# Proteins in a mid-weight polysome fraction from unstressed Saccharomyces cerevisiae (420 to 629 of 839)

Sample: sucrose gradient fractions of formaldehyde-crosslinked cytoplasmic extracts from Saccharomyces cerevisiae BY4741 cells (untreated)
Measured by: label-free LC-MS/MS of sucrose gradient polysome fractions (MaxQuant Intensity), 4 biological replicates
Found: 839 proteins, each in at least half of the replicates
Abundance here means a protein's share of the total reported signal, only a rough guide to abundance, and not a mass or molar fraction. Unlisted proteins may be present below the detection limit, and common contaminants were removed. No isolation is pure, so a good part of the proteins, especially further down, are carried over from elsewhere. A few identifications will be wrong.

Polyol phosphate phosphatase PYP1 (PYP1): 70 ppm, annotated in: cytoplasm and nucleus; Hexokinase-1 (HXK1): 70 ppm, seen in 3 of 4; T-complex protein 1 subunit zeta (CCT6): 68 ppm, annotated in: cytoplasm; Twinfilin-1 (TWF1): 68 ppm, annotated in: cytoplasm and cytoskeleton; Gamma-glutamyl phosphate reductase (PRO2): 67 ppm, seen in 3 of 4; Sedoheptulose 1,7-bisphosphatase (SHB17): 66 ppm, seen in 3 of 4, annotated in: cytoplasm and nucleus; Ypt/Rab-type GTPase YPT7 (YPT7): 66 ppm, annotated in: late endosome and vacuole; Ras-related protein SEC4 (SEC4): 66 ppm, annotated in: cytoplasmic vesicle and secretory vesicle membrane; Thioredoxin-1 (TRX1): 66 ppm, seen in 3 of 4, annotated in: nucleus and cytoplasm; Deadenylation-dependent mRNA-decapping factor PAT1 (PAT1): 65 ppm, annotated in: cytoplasm and nucleus; Cell wall protein ECM33 (ECM33): 63 ppm, annotated in: cell membrane and secreted; Apurinic-apyrimidinic endonuclease 1 (APN1): 63 ppm, annotated in: nucleus; mRNA-binding protein PUF3 (PUF3): 62 ppm, annotated in: mitochondrion and cytoplasm; Translation machinery-associated protein 64 (TMA64): 62 ppm; Eukaryotic translation initiation factor 1A (TIF11): 62 ppm.
Proteasome subunit beta type-1 (PRE3): 62 ppm, annotated in: cytoplasm and nucleus; Histone H4 (HHF1): 61 ppm, annotated in: nucleus and chromosome; T-complex protein 1 subunit epsilon (CCT5): 61 ppm, annotated in: cytoplasm; Large ribosomal subunit protein eL21A (RPL21A): 59 ppm, seen in 3 of 4, annotated in: cytoplasm; tRNA-aminoacylation cofactor ARC1 (ARC1): 59 ppm, annotated in: cytoplasm; V-type proton ATPase subunit H (VMA13): 58 ppm, annotated in: vacuole; Alpha-1,2-mannosyltransferase MNN5 (MNN5): 57 ppm, annotated in: Golgi; Protein transport protein SEC23 (SEC23): 56 ppm, annotated in: cytoplasmic vesicle and copii-coated vesicle membrane; Cysteine--tRNA ligase (YNL247W): 56 ppm; Exportin-1 (CRM1): 56 ppm, annotated in: nucleus and cytoplasm; Pyrroline-5-carboxylate reductase (PRO3): 55 ppm; Adenine deaminase (AAH1): 55 ppm, annotated in: cytoplasm and nucleus; Glycolipid 2-alpha-mannosyltransferase (KRE2): 55 ppm, annotated in: Golgi; Hypoxanthine-guanine phosphoribosyltransferase (HPT1): 55 ppm, seen in 3 of 4, annotated in: cytoplasm and nucleus; CTP synthase 1 (URA7): 54 ppm.
Protein TMA108 (TMA108): 53 ppm, annotated in: cytoplasm; ATP phosphoribosyltransferase (HIS1): 53 ppm, annotated in: cytoplasm; MYG1 protein YER156C (YER156C): 53 ppm; Eukaryotic translation initiation factor 6 (TIF6): 53 ppm, annotated in: cytoplasm and nucleus; Eukaryotic translation initiation factor eIF-1 (SUI1): 51 ppm, seen in 3 of 4; Glutathione reductase (GLR1): 51 ppm, annotated in: cytoplasm and nucleus; Ribonucleoside-diphosphate reductase large chain 1 (RNR1): 51 ppm, seen in 3 of 4, annotated in: cytoplasm; Large ribosomal subunit protein eL14B (RPL14B): 51 ppm, seen in 3 of 4, annotated in: cytoplasm; Alcohol dehydrogenase 3, mitochondrial (ADH3): 51 ppm, annotated in: mitochondrion; Protein PBP4 (PBP4): 51 ppm, annotated in: cytoplasm and nucleus; Asparagine synthetase [glutamine-hydrolyzing] 1 (ASN1): 51 ppm; N-alpha-acetyltransferase NAT5 (NAT5): 50 ppm, annotated in: cytoplasm; Elongation factor Tu, mitochondrial (TUF1): 50 ppm, annotated in: mitochondrion; Hsp90 co-chaperone HCH1 (HCH1): 49 ppm, annotated in: cytoplasm and nucleus; Large ribosomal subunit protein eL21B (RPL21B): 49 ppm, seen in 3 of 4, annotated in: cytoplasm.
Nicotinamidase (PNC1): 48 ppm, annotated in: cytoplasm and nucleus; Probable mannosyltransferase KTR3 (KTR3): 48 ppm, annotated in: membrane; ATP-dependent molecular chaperone HSP82 (HSP82): 48 ppm, seen in 3 of 4, annotated in: cytoplasm; Family of serine hydrolases 1 (FSH1): 48 ppm, seen in 3 of 4, annotated in: cytoplasm and nucleus; 26S proteasome regulatory subunit RPN5 (RPN5): 48 ppm; 26S proteasome regulatory subunit 8 homolog (RPT6): 47 ppm, annotated in: cytoplasm and nucleus; SMY2 homolog 2 (SYH1): 46 ppm, annotated in: cytoplasm; Mannan polymerase complexes subunit MNN9 (MNN9): 46 ppm, annotated in: endoplasmic reticulum and Golgi; Ran-specific GTPase-activating protein 1 (YRB1): 46 ppm, seen in 3 of 4, annotated in: cytoplasm and nucleus; tRNA (guanine(26)-N(2))-dimethyltransferase, mitochondrial (TRM1): 46 ppm, annotated in: mitochondrion and nucleus; Proteasome subunit beta type-6 (PRE7): 45 ppm, annotated in: cytoplasm and nucleus; Aminopeptidase Y (APE3): 45 ppm, annotated in: vacuole; Glucan 1,3-beta-glucosidase I/II (EXG1): 45 ppm, seen in 3 of 4, annotated in: secreted and cell wall; Intermembrane lipid transfer protein VPS13 (VPS13): 45 ppm, seen in 3 of 4, annotated in: endosome membrane and mitochondrion; Ubiquitin carboxyl-terminal hydrolase RPN11 (RPN11): 45 ppm.
Long-chain-fatty-acid--CoA ligase 4 (FAA4): 44 ppm, annotated in: lipid droplet; NGG1-interacting factor 3 (NIF3): 44 ppm, annotated in: mitochondrion; E3 ubiquitin-protein ligase HEL2 (HEL2): 44 ppm, annotated in: cytoplasm; Small glutamine-rich tetratricopeptide repeat-containing protein 2 (SGT2): 44 ppm, annotated in: cytoplasm; Multisubstrate pseudouridine synthase 7 (PUS7): 44 ppm, seen in 3 of 4, annotated in: nucleus and cytoplasm; Tryptophan--tRNA ligase, cytoplasmic (WRS1): 44 ppm, annotated in: cytoplasm; Amidophosphoribosyltransferase (ADE4): 43 ppm; LSM complex subunit LSM4 (LSM4): 43 ppm, annotated in: nucleus and cytoplasm; Kelch repeat-containing protein 3 (KEL3): 43 ppm; Peptidyl-prolyl cis-trans isomerase CPR6 (CPR6): 43 ppm, annotated in: cytoplasm; Probable proteasome subunit alpha type-7 (PRE10): 43 ppm, annotated in: cytoplasm and nucleus; Serine/threonine-protein phosphatase PP1-2 (GLC7): 42 ppm, seen in 3 of 4, annotated in: cytoplasm and nucleus; Large subunit GTPase 1 (LSG1): 41 ppm, annotated in: cytoplasm; Ribose-5-phosphate isomerase (RKI1): 41 ppm; Protein ERP1 (ERP1): 40 ppm, annotated in: endoplasmic reticulum.
Protein PSP2 (PSP2): 40 ppm, annotated in: cytoplasm and p-body; Pumilio homology domain family member 4 (PUF4): 40 ppm; Uncharacterized protein YMR315W (YMR315W): 40 ppm; 26S proteasome regulatory subunit RPN10 (RPN10): 40 ppm; V-type proton ATPase subunit D (VMA8): 40 ppm, seen in 3 of 4, annotated in: vacuole; Antiviral helicase SKI2 (SKI2): 39 ppm, seen in 3 of 4, annotated in: cytoplasm; 2-isopropylmalate synthase (LEU4): 39 ppm, seen in 3 of 4, annotated in: cytoplasm and mitochondrion; Non-histone chromosomal protein 6B (NHP6B): 39 ppm, seen in 3 of 4, annotated in: nucleus and chromosome; Fumarate hydratase, mitochondrial (FUM1): 39 ppm, seen in 3 of 4, annotated in: mitochondrion and cytoplasm; Nucleolar protein 6 (NOP6): 39 ppm, annotated in: nucleus and nucleolus; Succinate--CoA ligase [ADP-forming] subunit alpha, mitochondrial (LSC1): 38 ppm, annotated in: mitochondrion; Phosphatidylinositol-3-phosphatase SAC1 (SAC1): 37 ppm, seen in 3 of 4, annotated in: endoplasmic reticulum and Golgi; Phosphoglucomutase 1 (PGM1): 37 ppm, seen in 3 of 4, annotated in: cytoplasm; Imidazole glycerol phosphate synthase hisHF (HIS7): 37 ppm; Metacaspase-1 (MCA1): 36 ppm, seen in 2 of 4, annotated in: cytoplasm and nucleus.
DNA-directed RNA polymerase II subunit RPB2 (RPB2): 36 ppm, annotated in: nucleus; Hsp90 co-chaperone AHA1 (AHA1): 36 ppm, annotated in: cytoplasm; rRNA biogenesis protein RRP5 (RRP5): 36 ppm, annotated in: nucleus and nucleolus; Poly(A) ribonuclease POP2 (POP2): 35 ppm, seen in 3 of 4, annotated in: cytoplasm and nucleus; V-type proton ATPase subunit E (VMA4): 35 ppm, annotated in: vacuole; Actin-interacting protein 1 (AIP1): 35 ppm, seen in 3 of 4, annotated in: cytoplasm and cytoskeleton; Protein HMF1 (HMF1): 34 ppm, seen in 3 of 4, annotated in: cytoplasm and nucleus; Actin-related protein 2/3 complex subunit 4 (ARC19): 34 ppm, annotated in: cytoplasm and cytoskeleton; NADPH-dependent aldose reductase GRE3 (GRE3): 34 ppm, seen in 3 of 4, annotated in: cytoplasm and nucleus; Zinc finger chaperone ZPR1 (ZPR1): 34 ppm, annotated in: cytoplasm and nucleus; Nuclear localization sequence-binding protein (NSR1): 34 ppm, seen in 3 of 4, annotated in: nucleus and nucleolus; 26S proteasome regulatory subunit RPN9 (RPN9): 34 ppm; RQC trigger complex helicase SLH1 (SLH1): 34 ppm, seen in 3 of 4, annotated in: cytoplasm and cytosol; Proteasome subunit beta type-4 (PRE1): 34 ppm, annotated in: cytoplasm and nucleus; Protein APA1 (APA1): 34 ppm, seen in 3 of 4, annotated in: cytoplasm and nucleus.
Acetolactate synthase small subunit, mitochondrial (ILV6): 34 ppm, annotated in: mitochondrion; Protein ARG5,6, mitochondrial (ARG5,6): 33 ppm, annotated in: mitochondrion; Pyridoxamine 5'-phosphate oxidase (PDX3): 33 ppm, seen in 3 of 4, annotated in: mitochondrion; Beta-glucan synthesis-associated protein KRE6 (KRE6): 33 ppm, annotated in: Golgi; Proteasome subunit beta type-3 (PUP3): 32 ppm, seen in 3 of 4, annotated in: cytoplasm and nucleus; 2-dehydropantoate 2-reductase (PAN5): 32 ppm; 2-oxoglutarate dehydrogenase, mitochondrial (KGD1): 31 ppm, seen in 3 of 4, annotated in: mitochondrion; Transmembrane 9 superfamily member 1 (EMP70): 31 ppm, seen in 3 of 4, annotated in: endosome membrane and vacuole; Maintenance of telomere capping protein 1 (MTC1): 31 ppm, annotated in: cytoplasm and cytoplasmic vesicle; Protein kinase MCK1 (MCK1): 31 ppm; High mobility group protein 1 (HMO1): 31 ppm, seen in 3 of 4, annotated in: nucleus and nucleolus; Actin-related protein 3 (ARP3): 31 ppm, seen in 3 of 4, annotated in: cytoplasm and cytoskeleton; V-type proton ATPase subunit a, Golgi isoform (STV1): 31 ppm, seen in 3 of 4, annotated in: endosome membrane and Golgi; Prenylated Rab acceptor 1 (YIP3): 30 ppm, seen in 3 of 4, annotated in: Golgi and peroxisome; Protein transport protein SEC24 (SEC24): 30 ppm, seen in 3 of 4, annotated in: cytoplasm and cytoplasmic vesicle.
Inosine triphosphate pyrophosphatase (HAM1): 30 ppm, annotated in: cytoplasm and nucleus; ATP-dependent RNA helicase DBP3 (DBP3): 30 ppm, seen in 3 of 4, annotated in: nucleus and nucleolus; Ribose-phosphate pyrophosphokinase 3 (PRS3): 30 ppm, annotated in: cytoplasm; ATP-dependent helicase NAM7 (NAM7): 30 ppm, annotated in: cytoplasm; Anthranilate synthase component 1 (TRP2): 30 ppm; 26S proteasome regulatory subunit RPN7 (RPN7): 30 ppm, seen in 3 of 4, annotated in: nucleus; Transcriptional regulatory protein RCO1 (RCO1): 30 ppm, seen in 3 of 4, annotated in: nucleus; Alanine/arginine aminopeptidase (AAP1): 30 ppm, seen in 3 of 4; Cytochrome b-c1 complex subunit 2, mitochondrial (QCR2): 29 ppm, annotated in: mitochondrion; Sec sixty-one protein homolog (SSH1): 29 ppm, annotated in: endoplasmic reticulum; Elongator complex protein 1 (IKI3): 29 ppm, seen in 3 of 4, annotated in: cytoplasm and nucleus; Nucleolar protein 56 (NOP56): 29 ppm, annotated in: nucleus and nucleolus; Serine/arginine (SR)-type shuttling mRNA binding protein GBP2 (GBP2): 29 ppm, annotated in: cytoplasm and nucleus; LSM1-LSM7 complex subunit LSM1 (LSM1): 29 ppm, seen in 3 of 4, annotated in: nucleus and cytoplasm; Cysteine proteinase 1, mitochondrial (LAP3): 29 ppm, annotated in: cytoplasm and mitochondrion.
Homoisocitrate dehydrogenase, mitochondrial (LYS12): 28 ppm, annotated in: mitochondrion; Ribosomal RNA small subunit methyltransferase NEP1 (EMG1): 28 ppm, annotated in: nucleus and nucleolus; 26S proteasome regulatory subunit 6A (RPT5): 28 ppm, annotated in: cytoplasm and nucleus; Chitin biosynthesis protein CHS5 (CHS5): 28 ppm, annotated in: Golgi; Vacuolar calcium ion transporter (VCX1): 27 ppm, seen in 2 of 4, annotated in: vacuole; Actin-related protein 2/3 complex subunit 2 (ARC35): 27 ppm, seen in 3 of 4, annotated in: cytoplasm and cytoskeleton; Phosphoglucomutase 2 (PGM2): 27 ppm, seen in 3 of 4, annotated in: cytoplasm; DNA-directed RNA polymerase III subunit RPC2 (RET1): 27 ppm, seen in 3 of 4, annotated in: nucleus; CCR4-Not complex 3'-5'-exoribonuclease subunit Ccr4 (CCR4): 27 ppm, annotated in: cytoplasm and nucleus; Aldehyde dehydrogenase 5, mitochondrial (ALD5): 27 ppm, annotated in: mitochondrion; DNA-directed RNA polymerases I, II, and III subunit RPABC1 (RPB5): 26 ppm, annotated in: nucleus; Ribose-phosphate pyrophosphokinase 4 (PRS4): 26 ppm, seen in 3 of 4, annotated in: cytoplasm; Protoplast secreted protein 2 (PST2): 26 ppm, seen in 3 of 4, annotated in: secreted; Eukaryotic initiation factor 4F subunit p130 (TIF4632): 26 ppm, seen in 3 of 4, annotated in: cytoplasm; Bifunctional purine biosynthesis protein ADE16 (ADE16): 26 ppm, seen in 3 of 4, annotated in: cytoplasm and cytosol.
TATA-binding protein-associated factor MOT1 (MOT1): 26 ppm, seen in 2 of 4, annotated in: mitochondrion and nucleus; Saccharopine dehydrogenase [NADP(+), L-glutamate-forming] (LYS9): 26 ppm, seen in 3 of 4; Endoplasmic reticulum transmembrane helix translocase (SPF1): 26 ppm, seen in 3 of 4, annotated in: endoplasmic reticulum; Post-transcriptional regulator MKT1 (MKT1): 26 ppm, annotated in: cytoplasm and cytosol; Guanosine-diphosphatase (GDA1): 25 ppm, annotated in: Golgi; Alpha-soluble NSF attachment protein (SEC17): 25 ppm, annotated in: membrane; DNA-directed RNA polymerase I subunit RPA43 (RPA43): 25 ppm, seen in 3 of 4, annotated in: nucleus and nucleolus; Small COPII coat GTPase SAR1 (SAR1): 25 ppm, seen in 3 of 4, annotated in: cytoplasmic vesicle and copii-coated vesicle membrane; UBP3-associated protein BRE5 (BRE5): 25 ppm; ER-derived vesicles protein ERV29 (ERV29): 25 ppm, annotated in: endoplasmic reticulum; La protein homolog (LHP1): 25 ppm, seen in 3 of 4, annotated in: nucleus; [PIN+] prion protein RNQ1 (RNQ1): 25 ppm, seen in 2 of 4, annotated in: cytoplasm and nucleus; Protein YOP1 (YOP1): 24 ppm, seen in 3 of 4, annotated in: endoplasmic reticulum and Golgi; Peptidyl-prolyl cis-trans isomerase C, mitochondrial (CPR3): 24 ppm, annotated in: mitochondrion; NADPH--cytochrome P450 reductase (NCP1): 24 ppm, annotated in: endoplasmic reticulum and mitochondrion.
Ubiquitin-conjugating enzyme E2 4 (UBC4/UBC5): 24 ppm; 26S proteasome regulatory subunit 6B homolog (RPT3): 24 ppm, seen in 3 of 4, annotated in: cytoplasm and nucleus; Coatomer subunit delta (RET2): 24 ppm, seen in 3 of 4, annotated in: cytoplasm and Golgi; Myosin-2 (MYO2): 23 ppm, seen in 3 of 4, annotated in: bud neck and bud tip; Malate dehydrogenase, mitochondrial (MDH1): 23 ppm, seen in 3 of 4, annotated in: mitochondrion; Rho GDP-dissociation inhibitor (RDI1): 23 ppm, seen in 3 of 4, annotated in: cytoplasm; Nucleosome assembly protein (NAP1): 23 ppm, seen in 3 of 4, annotated in: cytoplasm and nucleus; ADP-ribosylation factor 2 (ARF2): 23 ppm, seen in 3 of 4, annotated in: Golgi; Regulation of enolase protein 1 (REE1): 23 ppm, seen in 2 of 4, annotated in: cytoplasm; Palmitoyltransferase AKR1 (AKR1): 22 ppm, seen in 2 of 4, annotated in: early endosome membrane and Golgi; ADP-ribose pyrophosphatase (YSA1): 22 ppm; Long-chain-fatty-acid--CoA ligase 1 (FAA1): 22 ppm, seen in 3 of 4, annotated in: lipid droplet and cell membrane; Arginase (CAR1): 22 ppm, seen in 3 of 4; Phosphoacetylglucosamine mutase (PCM1): 22 ppm, seen in 3 of 4, annotated in: cytoplasm and nucleus; LSM complex subunit LSM5 (LSM5): 22 ppm, annotated in: nucleus and nucleolus.
Oxysterol-binding protein homolog 4 (KES1): 22 ppm, annotated in: cytoplasm and Golgi; Isocitrate dehydrogenase [NAD] subunit 1, mitochondrial (IDH1): 22 ppm, seen in 2 of 4, annotated in: mitochondrion; Non-histone chromosomal protein 6A (NHP6A): 22 ppm, seen in 3 of 4, annotated in: nucleus and chromosome; m7GpppX diphosphatase (DCS1): 21 ppm, annotated in: cytoplasm and perinuclear region; Deoxyuridine 5'-triphosphate nucleotidohydrolase (DUT1): 21 ppm, seen in 3 of 4; Pre-mRNA-splicing factor ATP-dependent RNA helicase PRP43 (PRP43): 21 ppm, seen in 3 of 4, annotated in: nucleus; Superoxide dismutase [Mn], mitochondrial (SOD2): 21 ppm, seen in 3 of 4, annotated in: mitochondrion; 5-oxoprolinase (OXP1): 21 ppm, annotated in: cytoplasm; Actin-related protein 2/3 complex subunit 1 (ARC40): 20 ppm, seen in 3 of 4, annotated in: cytoplasm and cytoskeleton; tRNA (guanine-N(7)-)-methyltransferase (TRM8): 20 ppm, seen in 3 of 4, annotated in: nucleus; Histidinol-phosphate aminotransferase (HIS5): 20 ppm, seen in 3 of 4; Dihydroorotase (URA4): 20 ppm, seen in 3 of 4; Elongator complex protein 2 (ELP2): 20 ppm, seen in 3 of 4, annotated in: cytoplasm and nucleus; L-2-aminoadipate reductase (LYS2): 20 ppm; RNA-binding protein MRN1 (MRN1): 20 ppm, annotated in: cytoplasm.
Protein arginine N-methyltransferase SFM1 (SFM1): 20 ppm, seen in 3 of 4, annotated in: cytoplasm; Glycerol-1-phosphate phosphohydrolase 2 (GPP2): 20 ppm, seen in 3 of 4, annotated in: cytoplasm and nucleus; Putative carboxymethylenebutenolidase (YDL086W): 20 ppm; Alcohol dehydrogenase 4 (ADH4): 20 ppm, seen in 3 of 4, annotated in: mitochondrion; Transposon Ty1-OL Gag-Pol polyprotein (TY1B-OL): 19 ppm, seen in 3 of 4, annotated in: cytoplasm and nucleus; Argininosuccinate lyase (ARG4): 19 ppm, seen in 3 of 4; Large ribosomal subunit protein eL36A (RPL36A): 19 ppm, seen in 2 of 4, annotated in: cytoplasm; Peptidyl-prolyl cis-trans isomerase FPR2 (FPR2): 19 ppm, seen in 3 of 4, annotated in: endoplasmic reticulum; Single-stranded DNA-binding protein RIM1, mitochondrial (RIM1): 19 ppm, seen in 2 of 4, annotated in: mitochondrion; Glutathione peroxidase-like peroxiredoxin HYR1 (HYR1): 19 ppm, annotated in: cytoplasm and mitochondrion; Large ribosomal subunit protein eL31A (RPL31A): 18 ppm, seen in 3 of 4, annotated in: cytoplasm; Protein phosphatase PP2A regulatory subunit A (TPD3): 18 ppm, seen in 3 of 4; Dimethyladenosine transferase (DIM1): 18 ppm, seen in 3 of 4, annotated in: cytoplasm and nucleus; Ribosome-interacting GTPase 2 (RBG2): 18 ppm, annotated in: cytoplasm; S-(hydroxymethyl)glutathione dehydrogenase (SFA1): 18 ppm, seen in 3 of 4, annotated in: cytoplasm and mitochondrion.